# Saccharomyces cerevisiae TUF1 (Elongation factor Tu, mitochondrial) [P02992]

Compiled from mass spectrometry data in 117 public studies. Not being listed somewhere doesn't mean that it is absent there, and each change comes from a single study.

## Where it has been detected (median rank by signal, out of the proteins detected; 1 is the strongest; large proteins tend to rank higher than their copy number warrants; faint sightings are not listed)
- colonies — #250 of 2500 (1 study)
- meiotic cells — #310 of 2600 (1 study)
- cultured cells — #380 of 2800 (94 studies, middle half 300 to 480)
- yeast bread (Triticum aestivum with Saccharomyces cerevisiae) — #680 of 1400 (1 study)

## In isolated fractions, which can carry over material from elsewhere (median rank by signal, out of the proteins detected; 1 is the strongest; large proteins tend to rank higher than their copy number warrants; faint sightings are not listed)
- cultured cells, mitochondria — #31 of 2600 (7 studies, 17 to 120)
- cultured cells, nucleus — #160 of 3400 (2 studies, 140 to 180)
- cultured cells, 3,000 g pellet — #180 of 3900 (1 study)
- cultured cells, 1,000 g pellet — #220 of 3900 (1 study)
- cultured cells, vacuoles — #210 of 1600 (4 studies, 150 to 580)
- cultured cells, soluble fraction — #310 of 2700 (3 studies, 310 to 430)
- cultured cells, 6,000 g pellet — #380 of 4000 (1 study)
- cultured cells, vacuolar membrane — #320 of 2600 (1 study)
- cultured cells, insoluble fraction — #570 of 3000 (2 studies, 300 to 850)
- cultured cells, ribosomes — #460 of 1900 (1 study)
- cultured cells, chromatin — #850 of 4300 (2 studies, 490 to 1200)

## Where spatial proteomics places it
- mitochondrion — yeast cells

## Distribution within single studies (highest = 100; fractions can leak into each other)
- fractions of cultured cells: 3,000 g pellet 100, 1,000 g pellet 74, 6,000 g pellet 32, 12,000 g pellet 5, down to 78,000 g pellet 1

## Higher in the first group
- Saccharomyces cerevisiae cultures (total lysate); 42 °C for 30 min vs 25 °C: 1.7-fold (n=3)
- chromatin fraction of alpha-factor G1-arrested Saccharomyces cerevisiae cells; Zeocin vs untreated, in wild-type cells: 1.5-fold (n=3)
- Saccharomyces cerevisiae cells; ethanol vs glucose as carbon source, wild type: 3-fold (n=4)

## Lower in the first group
- Saccharomyces cerevisiae chemostat cultures at dilution rate 0.2 per hour; nitrogen limitation (C/N 30) vs carbon limitation: 1.5-fold (n=2)
- Saccharomyces cerevisiae chemostat cultures at dilution rate 0.2 per hour; nitrogen limitation (C/N 50) vs carbon limitation: 2-fold (n=2)
- Saccharomyces cerevisiae bioethanol strain Ethanol Red grown in anaerobic glucose-limited chemostats; 12 °C vs 30 °C: 2.6-fold (n=3)
- sucrose gradient fractions of formaldehyde-crosslinked cytoplasmic extracts from Saccharomyces cerevisiae BY4741 cells; 10 mM 3-AT (15 min) vs untreated, monosome fraction: 3.7-fold (n=4)
- Saccharomyces cerevisiae cells; 2 h recovery vs YPE growth, wild type: 1.8-fold (n=3)
- mitochondria isolated from Saccharomyces cerevisiae YPH499 cells; Sam37 S194E,S199E,T201E phosphomimetic mutant vs wild type, both at 37 °C: 1.5-fold (n=4)

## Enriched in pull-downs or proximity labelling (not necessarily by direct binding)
- TAP-tag purifications from Saccharomyces cerevisiae cells vs total protein extract of Saccharomyces cerevisiae cells; Dhh1-TAP pull-down vs total extract: 3.6-fold (n=3)
- TAP-tag purifications from Saccharomyces cerevisiae cells vs total protein extract of Saccharomyces cerevisiae cells; Lsm1-TAP pull-down vs total extract: 4.1-fold (n=3)
- Psd1-His containing complexes from mitochondria of Saccharomyces cerevisiae; Psd1-His vs untagged wild type: 4.2-fold (n=4)
- streptavidin pull-downs of biotinylated proteins from isolated mitochondria of Saccharomyces cerevisiae; intermembrane space APEX vs no APEX, wild type: 3.5-fold (n=4)

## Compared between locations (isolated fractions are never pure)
- high-speed sedimentation fractions of cross-linked lysate of Saccharomyces cerevisiae cells expressing Myc-tagged Tpk3; pellet vs supernatant fraction, unstressed: 6.2-fold lower (n=3)

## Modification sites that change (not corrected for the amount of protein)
- S25 phosphorylation (P02992): Saccharomyces cerevisiae wild-type cells grown in synthetic dextrose complete medium; nitrogen starvation vs exponential growth, wild type: 1.9-fold lower (n=6)